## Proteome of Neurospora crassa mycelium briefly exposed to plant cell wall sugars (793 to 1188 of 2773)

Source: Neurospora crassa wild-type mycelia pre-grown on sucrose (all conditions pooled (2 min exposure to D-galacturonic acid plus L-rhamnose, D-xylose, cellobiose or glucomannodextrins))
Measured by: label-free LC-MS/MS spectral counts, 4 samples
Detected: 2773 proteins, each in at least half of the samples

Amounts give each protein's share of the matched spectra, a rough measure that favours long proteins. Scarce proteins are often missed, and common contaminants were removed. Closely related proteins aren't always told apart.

gene name	accession	protein	abundance (%)	detected in
nuo-24	P40915	NADH-ubiquinone oxidoreductase 24 kDa subunit, mitochondrial	0.036	4/4
msp-5	Q7RYR4	Pre-mRNA-splicing factor rse1	0.036	4/4
NCU03199	Q7SGX0	ATP synthase subunit H	0.036	4/4
dre2	Q871G3	Fe-S cluster assembly protein dre2	0.035	4/4
NCU03859	Q7RW75	MYG1 protein	0.035	4/4
NCU09202	V5IR68	non-specific serine/threonine protein kinase	0.035	4/4
tom20	P35848	Mitochondrial import receptor subunit tom20	0.035	4/4
chs-5	Q7RVP6	chitin synthase	0.035	4/4
NCU06199	Q7SBC4	RNA binding protein Jsn1	0.035	4/4
mrps28	Q1K5G1	Small ribosomal subunit protein uS15m	0.035	4/4
NCU00707	Q7SET9	RRM domain-containing protein	0.035	4/4
oxa-1	Q7RVX1	Mitochondrial export translocase Oxa1	0.035	4/4
mob-2a	V5IQ02	MOB-2A	0.035	4/4
NCU01633	Q1K4S3	Hexose transporter HXT13	0.035	4/4
cmd-1	P61859	Calmodulin	0.035	4/4
qcr8	P48503	Cytochrome b-c1 complex subunit 8	0.035	4/4
NCU03084	V5IQM2	Inosine-uridine preferring nucleoside hydrolase	0.035	4/4
chs-1	P29070	Chitin synthase 1	0.035	4/4
NCU10311	A7UXE7	Mitochondrial ribosomal protein subunit S4	0.035	4/4
NCU04342	Q7RX34	CENP-V/GFA domain-containing protein	0.034	4/4
NCU07117	V5IKK3	L-ornithine N(5)-monooxygenase	0.034	4/4
nca-1	Q1K909	Calcium-transporting ATPase	0.034	4/4
var1	P23351	Small ribosomal subunit protein uS3m	0.034	4/4
mrps5	Q1K548	Small ribosomal subunit protein uS5m	0.034	4/4
erg-6	Q7S4Z6	Probable squalene synthase	0.034	4/4
frh	Q1K502	FRQ-interacting RNA helicase	0.034	4/4
get3	Q870U4	ATPase get3	0.034	4/4
los1	Q7RWV9	Exportin-T	0.034	4/4
NCU04350	Q7RX26	Chitin synthase A	0.034	4/4
ppm-3	V5IM49	Ribose-5-phosphate isomerase	0.034	4/4
NCU06970	V5IML6	ribose-phosphate diphosphokinase	0.034	4/4
cot-1	P38679	Serine/threonine-protein kinase cot-1	0.034	4/4
mrpl6	Q7RZF0	Large ribosomal subunit protein uL6m	0.034	4/4
NCU02634	V5IQU7	Pru domain-containing protein	0.034	4/4
hcr-1	Q7S931	Eukaryotic translation initiation factor 3 subunit J	0.034	4/4
NCU08323	Q7SA65	Bystin	0.034	4/4
scon-3	Q8NK13	E3 ubiquitin ligase complex SCF subunit scon-3	0.034	4/4
cox-13	Q1K8U2	Cytochrome c oxidase subunit 12, mitochondrial	0.034	4/4
yml6	V5IMN1	Large ribosomal subunit protein uL4m	0.034	4/4
NCU08330	Q7SA59	DJ-1/PfpI domain-containing protein	0.034	4/4
NCU08663	Q7S8P0	60S ribosomal export protein NMD3	0.034	4/4
vph-1	Q01290	V-type proton ATPase subunit a	0.034	4/4
rps-25	Q7SC06	Small ribosomal subunit protein eS25	0.034	4/4
mrpl50	Q7S054	Large ribosomal subunit protein bL9m	0.034	4/4
103E1.170	Q870Y1	Mannose-6-phosphate isomerase	0.033	4/4
mrpl11	Q7RZ62	Large ribosomal subunit protein uL10m	0.033	4/4
NCU09442	Q7S1X3	Protein PBDC1 homolog	0.033	4/4
NCU07832	Q7SBD3	Pre-mRNA processing splicing factor 8	0.033	4/4
NCU01902	Q7SHA4	Glucosamine 6-phosphate N-acetyltransferase	0.033	4/4
NCU08976	Q7S2Z3	Elongation of fatty acids protein	0.033	4/4
NCU08952	Q1K6L3	Translation initiation factor eIF2B subunit beta	0.033	4/4
NCU04323	V5IMU0	dihydroorotase	0.033	4/4
NCU02812	Q7SEK2	Uridylate kinase	0.033	4/4
gcs-1	Q8X0X0	Glutamate--cysteine ligase	0.033	4/4
NCU00465	U9WH18	Chaperone dnaJ	0.033	4/4
NCU01966	V5IQ48	Ribosomal protein L37	0.033	4/4
NCU00227	Q7RZY4	Sidoreflexin	0.033	4/4
NCU04047	Q7RZG9	Srp40 C-terminal domain-containing protein	0.033	4/4
gnb-1	F5HH30	Guanine nucleotide-binding protein beta subunit	0.033	4/4
mrpl16	F5HIJ5	Large ribosomal subunit protein uL16m	0.033	4/4
drh-15	Q7SBR1	ATP-dependent RNA helicase mrh4, mitochondrial	0.033	4/4
trf-3	Q7S3C4	Transcription elongation factor spt5	0.033	4/4
NCU09469	Q7SC12	EF hand domain-containing protein	0.033	4/4
mrps8	Q7SHF3	Small ribosomal subunit protein uS8m	0.032	4/4
NCU02742	Q7SGA8	Uncharacterized protein	0.032	4/4
cna-1	Q05681	Serine/threonine-protein phosphatase 2B catalytic subunit	0.032	4/4
NCU09894	Q7S205	CCAAT-box-binding transcription factor	0.032	4/4
NCU08951	Q1K6L4	H/ACA ribonucleoprotein complex subunit 2	0.032	4/4
NCU05594	Q7S6W9	L-galactose dehydrogenase	0.032	4/4
NCU01283	V5IMD1	Uncharacterized protein	0.032	4/4
NCU02644	V5IQU8	DUF8032 domain-containing protein	0.032	4/4
NCU00903	Q7SCV3	DUF7721 domain-containing protein	0.032	4/4
cot-2	P38678	Glucan synthesis regulatory protein	0.032	4/4
pcb-7	Q7S0B8	Proteasome subunit beta	0.032	4/4
NCU06603	Q7S9R2	D-lactate dehydratase	0.032	4/4
NCU03357	V5IN07	Ubiquitin conjugation factor E4	0.032	4/4
NCU01612	Q1K557	RNA helicase	0.032	4/4
NCU08944	V5IM13	N-acetyltransferase complex ARD1 subunit	0.032	4/4
NCU04288	Q7S7P1	Poly(A)+ RNA export protein	0.032	4/4
NCU03366	Q7RX24	G2/M phase checkpoint control protein Sum2	0.032	4/4
NCU11288	A7UWH7	Probable Xaa-Pro aminopeptidase NCU11288	0.032	4/4
NCU07192	Q1K5V2	Uncharacterized protein	0.031	4/4
NCU06868	Q7S0J9	Sec23/Sec24 family protein	0.031	4/4
NCU03893	Q7RZD4	Short-chain dehydrogenase/reductase SDR	0.031	4/4
NCU06915	Q7S3D8	Uncharacterized protein	0.031	4/4
NCU08935	Q7S7F6	Peroxisomal-coenzyme A synthetase	0.031	4/4
NCU03768	V5ILF4	asparaginase	0.031	4/4
exr-1	Q8WZX5	5'-3' exoribonuclease 2	0.031	4/4
NCU02701	Q7SH28	Dipeptidyl peptidase 3	0.031	4/4
NCU03042	Q7SDG6	U2 snRNP component prp10	0.031	4/4
NCU06588	Q7S8M6	Uncharacterized protein	0.031	4/4
pca-2	Q8X077	Probable proteasome subunit alpha type-2	0.031	4/4
dbp-3	Q7S5R1	ATP-dependent RNA helicase dbp-3	0.031	4/4
cul-1	V5IP38	Cullin-1	0.031	4/4
NCU10273	A7UWE4	Hsc70 cochaperone	0.031	4/4
NCU09560	V5IKH7	Superoxide dismutase	0.031	4/4
mig-2	Q7SF03	NADPH dehydrogenase	0.031	4/4
NCU02480	V5IP82	Short-chain dehydrogenase/reductase	0.031	4/4
NCU06338	V5IMJ3	DNA topoisomerase 2	0.031	4/4
rpn-11	Q7SEB1	26S proteasome regulatory subunit RPN11	0.031	4/4
NCU09843	Q7S0G9	WD repeat containing protein 57	0.03	4/4
NCU03438	Q1K5B4	Actin-related protein 2/3 complex subunit 5	0.03	4/4
nic-4	Q1K523	Kynurenine-oxoglutarate transaminase 1	0.03	4/4
ncw-4	Q7SHF6	Non-anchored cell wall protein 4	0.03	4/4
NCU07874	Q7SAS0	Nuclear and cytoplasmic polyadenylated RNA-binding protein pub1	0.03	4/4
NCU01983	V5INW8	Tim44-like domain-containing protein	0.03	4/4
NCU01786	Q1K4Q8	ribose-phosphate diphosphokinase	0.03	4/4
NCU02588	V5IQG2	Nuclear movement protein nudC	0.03	4/4
NCU04757	Q7S696	Altered inheritance of mitochondria protein 21	0.03	4/4
NCU03399	Q7RY12	YAG7-like dimerisation domain-containing protein	0.03	4/4
NCU04676	Q1K6E9	Glutathione S-transferase	0.03	4/4
NCU04636	Q1K6H7	cysteine desulfurase	0.03	4/4
NCU02076	Q7SEY8	Eukaryotic translation initiation factor 4E	0.03	4/4
NCU08931	V5IM08	thioredoxin-dependent peroxiredoxin	0.03	4/4
NCU05680	Q7SAY4	Alpha-1,2-mannosyltransferase Kre5	0.03	4/4
mrp20	Q7SA60	Large ribosomal subunit protein uL23m	0.03	4/4
NCU16844	V5IP95	Cytochrome b-c1 complex subunit 10, mitochondrial	0.03	4/4
rsm26	Q7S2H6	Small ribosomal subunit protein mS42	0.03	4/4
mrp-10	Q7RYL4	Small ribosomal subunit protein uS10m	0.03	4/4
NCU10810	A7UW79	mRNA splicing protein	0.03	4/4
NCU06540	Q7S9I6	Topisomerase II associated protein	0.03	4/4
yop-1	Q871R7	Protein yop-1	0.03	4/4
vac8	Q7RXW1	Vacuolar protein 8	0.03	4/4
nuo-21	P25711	NADH-ubiquinone oxidoreductase 21 kDa subunit, mitochondrial	0.03	4/4
NCU01100	Q1K877	SEP-domain-containing protein	0.03	4/4
NCU00904	Q7SCV2	D-lactate dehydrogenase (cytochrome)	0.03	4/4
nuo-31	P23710	NADH-ubiquinone oxidoreductase 30.4 kDa subunit, mitochondrial	0.03	4/4
NCU09521	Q7S1P4	Glutamate-rich WD repeat-containing protein 1	0.03	4/4
NCU04022	Q1K608	C2H2 finger domain-containing protein	0.029	4/4
acd-1	Q7S582	Acyl-CoA dehydrogenase	0.029	4/4
NCU00579	V5IQK7	Oxysterol binding protein 1	0.029	4/4
NCU09648	Q7S275	aldehyde dehydrogenase (NAD(+))	0.029	4/4
NCU08030	Q7SAL1	DNA-directed RNA polymerases I, II, and III subunit RPABC3	0.029	4/4
NCU05387	Q1K8H5	Hydrolase	0.029	4/4
pcb-5	Q7SD84	Proteasome subunit beta	0.029	4/4
NCU05608	Q7S6V7	Serine/threonine-protein kinase TOR	0.029	4/4
NCU02016	Q7SFL6	Uncharacterized protein	0.029	4/4
NCU03258	Q7RW03	Oxysterol-binding protein	0.029	4/4
nuo13.4	V5ILI8	NADH dehydrogenase [ubiquinone] 1 alpha subcomplex subunit	0.029	4/4
tca-17	Q7SES6	L-lactate dehydrogenase	0.029	4/4
mrpl3	Q7SA88	Large ribosomal subunit protein mL44	0.029	4/4
NCU10777	A7UX90	GMF family protein	0.029	4/4
NCU02267	V5IMN7	Mitochondrial protein Fmp25	0.029	4/4
NCU05620	V5IN29	Proteasome activator subunit 4	0.029	4/4
nop7	Q7SFC2	Pescadillo homolog	0.029	4/4
NCU02305	Q7S565	Probable hexaprenyl pyrophosphate synthase, mitochondrial	0.029	4/4
pph-1	P48580	Serine/threonine-protein phosphatase PP2A catalytic subunit	0.029	4/4
nit-3	P08619	Nitrate reductase [NADPH]	0.029	4/4
NCU00273	Q7RZU0	Nuclear pore complex subunit Nup192	0.029	4/4
rac-1	Q7RW05	Small GTPase RAC	0.029	4/4
mrpl8	Q1K8C8	Large ribosomal subunit protein bL17m	0.029	4/4
vma-5	Q7S202	V-type proton ATPase subunit C	0.029	4/4
NCU03092	Q7SCZ4	Nuclear localization sequence binding protein	0.029	4/4
nog-2	Q7SHR8	Nucleolar GTP-binding protein 2	0.029	4/4
NCU04097	Q1K6V7	ABC transporter	0.029	4/4
NCU09118	V5IQ16	DNA topoisomerase I	0.029	4/4
NCU04592	Q1K625	3-oxoacyl-(Acyl-carrier-protein) reductase	0.029	4/4
acd-2	Q1K6J3	Acyl-CoA dehydrogenase	0.029	4/4
tca-11	Q7S1S2	Succinate dehydrogenase cytochrome b560 subunit	0.028	4/4
NCU09090	V5IRB7	Phosphopantothenate-cysteine ligase	0.028	4/4
NCU03662	Q1K6P6	MKT1 protein	0.028	4/4
NCU03051	Q7SCL0	WD domain-containing protein	0.028	4/4
NCU02349	Q7S407	UDP-glucose:glycoprotein glucosyltransferase	0.028	4/4
NCU08578	Q7S021	Oxysterol binding protein	0.028	4/4
NCU08132	Q7S4J9	alpha-1,3-glucan synthase	0.028	4/4
gel-3	Q1K677	1,3-beta-glucanosyltransferase	0.028	4/4
pmg	Q1K4N1	Amino acid permease NAAP1	0.028	4/4
NCU07884	Q7SB09	Mitochondrial oxaloacetate transporter	0.028	4/4
NCU02979	F5HH09	AMP deaminase	0.028	4/4
NCU06052	Q7S4Z8	DnaJ domain-containing protein	0.028	4/4
NCU08973	Q7S2Z6	Synaptobrevin homolog YKT6	0.028	4/4
NCU00466	Q7RXX9	Glutamate--tRNA ligase, mitochondrial	0.028	4/4
pep-4	Q01294	Vacuolar protease A	0.028	4/4
pcb-3	Q7SEN9	Proteasome subunit beta	0.028	4/4
NCU01002	Q1K8E3	Coatomer subunit epsilon	0.028	4/4
NCU06017	Q7S3W5	Thiosulfate sulfurtransferase	0.028	4/4
NCU02693	Q7SH36	Sterol-4-alpha-carboxylate 3-dehydrogenase ERG26, decarboxylating	0.028	4/4
gst-2	Q1K7N7	Theta class glutathione S-transferase	0.028	4/4
gh31-2	Q1K7D3	alpha-glucosidase	0.028	4/4
G17A4.170	O47950	NADH-ubiquinone oxidoreductase 19.3 kDa subunit, mitochondrial	0.027	4/4
NCU00476	Q7RXW9	Ribosome maturation protein SDO1	0.027	4/4
NCU08954	Q1K6L1	YCII-related domain-containing protein	0.027	4/4
rsm25	Q873E4	Small ribosomal subunit protein mS23	0.027	4/4
acw-3	Q7SAW7	Anchored cell wall protein 3	0.027	4/4
NCU07011	Q7S8D5	WD repeat containing protein 36	0.027	4/4
ckb-1	Q8TG12	Casein kinase II subunit beta-1	0.027	4/4
lap1	Q7RYC8	Leucine aminopeptidase 1	0.027	4/4
NCU08485	Q1K8G7	WD repeat protein	0.027	4/4
drh-16	Q7SFC8	ATP-dependent RNA helicase rok1	0.027	4/4
NCU04327	Q1K713	DNA replication licensing factor MCM2	0.027	4/4
mrpl4	Q7S910	Large ribosomal subunit protein uL29m	0.027	4/4
NCU07240	V5ILS1	Aflatoxin B1 aldehyde reductase member 2	0.027	4/4
NCU06342	Q7S9W4	Phospholipase	0.027	4/4
NCU01795	Q1K552	Zinc finger containing protein	0.027	4/4
NCU01218	F5HHM6	Chalcone isomerase domain-containing protein	0.027	4/4
ctc-2	Q8X0X6	FACT complex subunit ctc-2	0.027	4/4
mrpl19	Q7RX40	Large ribosomal subunit protein uL11m	0.027	4/4
NCU00673	Q7SHY0	Serine protease p2	0.027	4/4
tif-6	Q7S2W6	Eukaryotic translation initiation factor 6	0.027	4/4
NCU04511	Q7RY52	Bud site selection protein 7	0.027	4/4
NCU04470	Q7RYD7	5'-deoxynucleotidase	0.027	4/4
NCU02004	Q7SFM8	phosphoserine phosphatase	0.027	4/4
mrpl1	Q1K699	Large ribosomal subunit protein uL1m	0.027	4/4
NCU09696	Q1K6J6	Signal recognition particle 54 kDa protein	0.027	4/4
NCU03882	V5IN83	Tctex-1	0.027	4/4
NCU00650	Q7SI02	Wdr1p	0.027	4/4
NCU00095	Q7RYN3	Tetratricopeptide repeat protein 1	0.026	4/4
NCU09721	Q7S2Q5	AP complex subunit beta	0.026	4/4
NCU01918	Q7SH88	Actin-related protein 2/3 complex subunit 4	0.026	4/4
mek-1	Q7RYZ6	MAP kinase kinase	0.026	4/4
NCU01177	Q1K857	NAD dependent epimerase/dehydratase	0.026	4/4
NCU05305	Q7S8Z5	DNA-directed RNA polymerases I, II, and III subunit RPABC1	0.026	4/4
NCU00519	Q7SCL8	Ribulose-phosphate 3-epimerase	0.026	4/4
NCU07738	Q7S0V4	Ca3427-like PBP 2 domain-containing protein	0.026	4/4
pod-5	Q1K7Q6	Polarity defective-5	0.026	4/4
NCU01546	F5H9D4	coproporphyrinogen oxidase	0.026	4/4
mrpl51	Q7S300	Large ribosomal subunit protein mL43	0.026	4/4
pacc-1	Q7RVQ8	pH-response transcription factor pacc-1	0.026	4/4
NCU01587	V5IPJ8	Cofilin	0.026	4/4
crf4-3	Q7SH45	PWWP domain-containing protein	0.026	4/4
gtp-14	Q9C2L8	Ypt/Rab-type GTPase Rab7	0.026	4/4
PSD1	Q1K800	Phosphatidylserine decarboxylase proenzyme 1, mitochondrial	0.026	4/4
dot	Q7SFD6	Synaptojanin-1	0.026	4/4
NCU07864	Q7SBU5	60S ribosome biogenesis protein Mak11	0.026	4/4
fkr-5	O60046	FK506-binding protein 2	0.026	4/4
ctc-1	Q7RWW0	FACT complex subunit ctc-1	0.026	4/4
NCU01523	F5H8U4	GTP-binding protein ypt3	0.026	4/4
NCU01767	F5HHC3	Phophatase 2C family protein	0.026	4/4
NCU02765	Q7SE29	RNA binding protein	0.026	4/4
cyt-18	P12063	Tyrosine--tRNA ligase, mitochondrial	0.026	4/4
NCU03880	Q7RXH0	choline-phosphate cytidylyltransferase	0.026	4/4
ncw-1	Q1K5A2	Non-anchored cell wall protein 1	0.026	4/4
NCU06876	Q7S3H7	Adenosine 5'-monophosphoramidase HNT1	0.026	4/4
NCU08280	Q7S8B3	Squalene monooxygenase	0.026	4/4
NCU02218	Q7S4H5	N-acetyltransferase B complex non catalytic subunit	0.026	4/4
NCU08550	U9W5H2	BTB domain-containing protein	0.026	4/4
NCU01170	Q1K863	AMP-dependent synthetase/ligase domain-containing protein	0.026	4/4
NCU07320	Q7SA42	Phosphatidylinositol transporter	0.026	4/4
NCU02018	Q7SFL4	Short chain dehydrogenase	0.025	4/4
NCU06448	Q7RYW9	Probable enoyl-CoA hydratase, mitochondrial	0.025	4/4
NCU04115	Q1K7N3	Clathrin light chain	0.025	4/4
gel-4	Q7S962	1,3-beta-glucanosyltransferase	0.025	4/4
NCU08678	Q7S8V7	Translation machinery-associated protein 20	0.025	4/4
NCU03591	Q7S770	ATP-dependent bile acid permease	0.025	4/4
NCU02998	V5IRG7	Nicotinate-nucleotide pyrophosphorylase [carboxylating]	0.025	4/4
NCU06403	Q7S9E4	NCA2-domain-containing protein	0.025	4/4
NCU03607	Q1K7R8	Threonine dehydratase catabolic	0.025	4/4
NCU02124	V5IQI7	Dienelactone hydrolase	0.025	4/4
dbp-9	Q7S6F3	ATP-dependent RNA helicase dbp-9	0.025	4/4
camk-4	V5IPS5	Serine/threonine-protein kinase	0.025	4/4
mrpl33	Q1K8Y7	Large ribosomal subunit protein uL30m	0.025	4/4
NCU06468	Q7RYV1	Midasin	0.025	4/4
NCU09546	Q7S2B5	Translation initiation factor eIF4E3	0.025	4/4
inh1	V5IRA3	F(1)-ATPase inhibitor IF(1), mitochondrial	0.025	4/4
NCU04317	Q1K721	DUF431 domain-containing protein	0.025	4/4
NCU04059	Q7RZF8	Uncharacterized protein	0.025	4/4
NCU09707	Q7S2R9	Eukaryotic translation initiation factor 3 subunit K	0.025	4/4
NCU04443	Q7RZ31	Probable quinone oxidoreductase	0.025	4/4
NCU06711	Q1K6Y0	Lysine decarboxylase-like protein	0.025	4/4
NCU02481	Q7SG83	methylisocitrate lyase	0.025	4/4
pan-1	Q7SAT8	Actin cytoskeleton-regulatory complex protein pan-1	0.025	4/4
NCU04187	Q1K7E2	Cap binding protein	0.025	4/4
NCU07853	Q7SBV5	Uricase	0.025	3/4
NCU02013	Q7SFL9	MICOS complex subunit mic19	0.025	4/4
ric8	Q7SD74	RIC8	0.025	4/4
NCU00169	Q7RXN9	Translocation complex component	0.025	4/4
spb-4	Q873H9	ATP-dependent rRNA helicase spb-4	0.025	4/4
rib-3	V5ILK6	GTP cyclohydrolase II	0.025	4/4
gch-1	P51599	GTP cyclohydrolase 1	0.025	4/4
2E4.130	Q9HEH1	Regulator of nonsense transcripts 1 homolog	0.025	4/4
NCU05495	Q7S6U4	Cyanovirin-N homolog	0.025	4/4
NCU05264	Q7S8C1	Pyrimidine 5'-nucleotidase	0.025	4/4
leu-5	P15181	Leucine--tRNA ligase, mitochondrial	0.024	4/4
NCU08743	Q7SCF2	Inorganic phosphate transporter	0.024	4/4
tim10	Q9C0N3	Mitochondrial import inner membrane translocase subunit tim10	0.024	4/4
mrpl27	Q7S5W0	Large ribosomal subunit protein mL41	0.024	4/4
NCU05513	Q7S6S6	RCC1-like domain-containing protein	0.024	4/4
NCU09600	Q7SC83	Dienelactone hydrolase	0.024	4/4
NCU01146	Q1K756	Signal sequence receptor alpha chain	0.024	4/4
B13D24.010	P25710	NADH-ubiquinone oxidoreductase 21.3 kDa subunit	0.024	4/4
hsp90a	F5HII2	Heat shock protein 90-associated	0.024	4/4
mhr1	Q7RYM5	Large ribosomal subunit protein mL67	0.024	4/4
NCU05633	Q7S5S5	Stomatin family protein	0.024	4/4
rsm18	Q1K8E0	Small ribosomal subunit protein bS18m	0.024	4/4
NCU01648	Q1K4Z4	Dolichyl-phosphate-mannose--protein mannosyltransferase	0.024	4/4
NCU00597	Q7SI54	Deoxyribose-phosphate aldolase 2	0.024	4/4
NCU06086	Q7S486	Regulatory protein suaprga1	0.024	4/4
NCU00614	Q7SI37	ER membrane protein complex subunit 1	0.024	4/4
NCU09658	Q7S265	Uncharacterized protein	0.024	4/4
NCU06459	Q7RYW0	Differentiation regulator	0.024	4/4
prk-2	Q7SBT7	Protein kinase Yak1	0.024	4/4
NCU08669	Q7S8W6	aldehyde dehydrogenase (NAD(+))	0.024	4/4
NCU10477	A7UWM6	Ubiquitin-conjugating enzyme E2	0.024	4/4
NCU00326	U9WGW9	Calcium homeostasis protein Regucalcin	0.024	4/4
NCU07589	Q7SBG7	Acetyltransferase	0.024	4/4
NCU09352	Q7S2N6	Far upstream element-binding protein 2	0.024	4/4
NCU06875	Q7S3H8	Mog1p/PsbP-like protein	0.024	4/4
NCU06560	Q7S9H5	HTH APSES-type domain-containing protein	0.024	4/4
NCU02269	Q7S597	Mitochondrial carnitine/acylcarnitine carrier protein	0.024	4/4
NCU02113	Q7SDM1	E2 ubiquitin-conjugating enzyme	0.024	4/4
NCU09841	Q7S0H0	Phosphotyrosine protein phosphatase	0.024	4/4
NCU01486	V5INF5	Elongator complex protein 1	0.024	4/4
NCU07409	Q7S0U6	Uncharacterized protein	0.024	4/4
mrt4	Q7S302	Ribosome assembly factor mrt4	0.024	4/4
NCU03076	Q7SDT4	Multifunctional fusion protein	0.023	4/4
NCU00389	Q7RYS1	Developmentally regulated GTP-binding protein 1	0.023	4/4
AIM41	Q7S8T7	Altered inheritance of mitochondria protein 41	0.023	4/4
dus-3	Q7SG01	tRNA-dihydrouridine(47) synthase [NAD(P)(+)]	0.023	4/4
NCU09249	Q7SF61	Prefoldin subunit 2	0.023	4/4
treB	O42783	Cytosolic neutral trehalase	0.023	4/4
gna-1	Q05425	Guanine nucleotide-binding protein alpha-1 subunit	0.023	4/4
NCU01247	Q7RVT5	SCD domain-containing protein	0.023	4/4
mia-40	Q7S3S2	Mitochondrial intermembrane space import and assembly protein 40	0.023	4/4
mrp-9	Q7S7R6	Small ribosomal subunit protein uS9m	0.023	4/4
NCU05551	Q7S712	Cytochrome oxidase c assembly-domain-containing protein	0.023	4/4
NCU08604	Q7SDF8	Nucleoporin Nup159/Nup146 N-terminal domain-containing protein	0.023	4/4
NCU11370	A7UX45	6-phosphogluconate dehydrogenase 2	0.023	4/4
B23G1.100	V5IPE4	Arylacetonitrilase	0.023	4/4
NCU00102	Q7RYM6	P-loop containing nucleoside triphosphate hydrolase protein	0.023	4/4
utr4	Q7SBS7	Enolase-phosphatase E1	0.023	4/4
NCU04698	Q7S5X0	Spermine/spermidine synthase	0.023	4/4
NCU08877	Q7S790	Glycine cleavage system H protein	0.023	4/4
NCU06968	Q7SAI1	Endoplasmic reticulum protein	0.023	4/4
NCU06877	V5IM77	CRAL/TRIO domain-containing protein	0.023	4/4
NCU03087	V5IRK3	Diploid state maintenance protein chpA	0.023	4/4
grg-1	P22151	Glucose-repressible gene protein	0.023	4/4
dpm	Q7S920	Dolichol-phosphate mannosyltransferase subunit 1	0.023	4/4
NCU07941	Q7S9X7	Aspartate aminotransferase	0.023	4/4
NCU04252	Q1K7I9	SNARE docking complex subunit	0.023	4/4
pcb-4	Q9P6U7	Probable proteasome subunit beta type-4	0.023	4/4
NCU09545	Q7S2B6	Methylenetetrahydrofolate reductase 2	0.023	4/4
mrpl12	Q7RYV0	Large ribosomal subunit protein bL12m	0.023	4/4
NCU02585	Q7SHN3	Aspartyl-tRNA synthetase	0.023	4/4
NCU01652	Q1K4Z1	O-acetylhomoserine aminocarboxypropyltransferase	0.023	4/4
NCU06781	Q1K8Y9	1,3-beta-glucanosyltransferase	0.022	4/4
NCU07503	Q7SG39	Uncharacterized protein	0.022	4/4
pet123	Q7SHR9	Small ribosomal subunit protein mS26	0.022	4/4
met-5	Q1K8F9	Homoserine O-acetyltransferase	0.022	4/4
NCU06446	Q7RYX1	Uncharacterized protein	0.022	4/4
NCU10715	V5ILF2	Oxysterol binding protein	0.022	4/4
NCU01343	Q1K7T3	Succinate dehydrogenase assembly factor 2, mitochondrial	0.022	4/4
NCU02007	Q7SFM5	Iron-sulfur cluster biosynthesis protein Isd11	0.022	4/4
NCU01912	V5IRE4	dolichyl-phosphate-mannose--protein mannosyltransferase	0.022	4/4
tim54	Q9C0Q7	Mitochondrial import inner membrane translocase subunit tim54	0.022	4/4
NCU02726	Q7SGC3	ethanolamine kinase	0.022	4/4
NCU01190	Q1K847	DUF410 domain-containing protein	0.022	4/4
NCU00173	Q7RXB4	S-formylglutathione hydrolase	0.022	4/4
NCU02453	V5IMH6	RPEL repeat protein	0.022	4/4
NCU03786	Q7S7P2	Serine/threonine-protein phosphatase 2A 56 kDa regulatory subunit	0.022	4/4
tsn	Q1K6Z0	Recombination hotspot-binding protein	0.022	4/4
cry	Q7SI68	Putative cryptochrome DASH, mitochondrial	0.022	4/4
rmt-1	Q8X0S4	Multifunctional methyltransferase subunit trm112	0.022	4/4
NCU04129	Q1K7M3	Gamma-tocopherol methyltransferase	0.022	4/4
20H10.080	P19968	NADH-ubiquinone oxidoreductase 21.3 kDa subunit	0.022	4/4
NCU07167	Q1K5W9	Isoflavone reductase	0.022	4/4
NCU02236	Q7S443	Uncharacterized protein	0.022	4/4
gcy-3	Q7RY53	Aldose reductase	0.022	4/4
stt4	Q7SCR6	1-phosphatidylinositol 4-kinase	0.022	4/4
NCU15835	V5IMC7	Extragenic suppressor of kinetochore protein 1	0.022	4/4
NCU04483	Q7RYC4	fructose-bisphosphatase	0.022	4/4
NCU11357	A7UWZ9	Pre-mRNA-processing factor 19	0.022	4/4
NCU03986	Q7RXJ6	DNA-directed RNA polymerase subunit	0.022	4/4
NCU06101	Q7S5I6	Casein kinase substrate phosphoprotein PP28 domain-containing protein	0.022	4/4
NCU02256	Q7S5A8	Exosome complex exonuclease Rrp6	0.022	4/4
vma-6	P53659	V-type proton ATPase subunit d	0.022	4/4
gdh-1	P00365	NAD-specific glutamate dehydrogenase	0.022	4/4
NCU00605	Q7SI46	ThiF domain-containing protein	0.022	4/4
NCU17105	V5IKP8	DUF6604 domain-containing protein	0.022	4/4
NCU01257	Q1K6R5	Uncharacterized protein	0.022	4/4
NCU10053	Q7S072	Thymidylate synthase	0.022	4/4
NCU04289	Q1K782	ethanolamine-phosphate cytidylyltransferase	0.022	4/4
NCU01454	A3RNH6	Mitochondrial hydrolase	0.022	4/4
NCU00232	Q7RZX9	ribonuclease Z	0.022	4/4
NCU05343	V5IP92	R3H domain-containing protein	0.022	4/4
NCU05974	Q7S222	Crh-like protein	0.022	4/4
NCU16560	V5IR29	PUM-HD domain-containing protein	0.022	4/4
tim23	U9W395	Mitochondrial import inner membrane translocase subunit tim23	0.022	4/4
oli	P00842	ATP synthase subunit 9, mitochondrial	0.022	4/4
NCU02781	Q7SE13	Actin-related protein 2/3 complex subunit	0.021	4/4
NCU00209	Q7RXL7	Nuclear pore complex protein An-Nup82	0.021	4/4
NCU06112	Q7S5H6	Glutamate decarboxylase	0.021	4/4
NCU09674	Q1K6Q9	O-methyltransferase family 3	0.021	4/4
NCU08939	Q1K6S3	Mannan polymerase II complex ANP1 subunit	0.021	4/4
NCU00573	Q7SF77	Hsp70-like protein	0.021	4/4
rps-26	P21772	Small ribosomal subunit protein eS26	0.021	4/4
tim17	P59670	Mitochondrial import inner membrane translocase subunit tim17	0.021	4/4
NCU05498	Q7S6U1	DUF6699 domain-containing protein	0.021	3/4
NCU03717	Q7S7Y2	Translation initiation factor 4E	0.021	4/4
NCU11248	A7UW84	Oligosaccharyltransferase subunit ribophorin II	0.021	4/4
bdp-3	V5IPQ4	Bromodomain protein-3	0.021	4/4
end-3	Q7S9V9	Actin cytoskeleton-regulatory complex protein end-3	0.021	4/4
NCU05254	Q7S889	Ribose-phosphate pyrophosphokinase 1	0.021	4/4
NCU09646	Q7S277	3-ketoacyl-CoA thiolase	0.021	4/4
NCU11237	A7UW49	PRA1 family protein	0.021	4/4
rgf1	Q7SHY5	Rho guanyl nucleotide exchange factor	0.021	4/4
mrp17	Q7SB95	Small ribosomal subunit protein bS6m	0.021	4/4